# Oryza sativa Os06g0327300 – Thioredoxin reductase NTRA

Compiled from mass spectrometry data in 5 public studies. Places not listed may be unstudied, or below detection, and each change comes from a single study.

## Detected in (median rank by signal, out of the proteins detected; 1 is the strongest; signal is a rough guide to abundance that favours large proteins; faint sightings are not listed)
shoot — #3000 of 4300 (1 study)
shoot (Oryza sativa with Rhizoctonia solani) — #3000 of 4300 (1 study)
leaf — #4400 of 7700 (4 studies, 2500 to 5100)

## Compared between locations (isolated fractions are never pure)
seed vs leaf — Oryza sativa — 3.3x lower (n=3)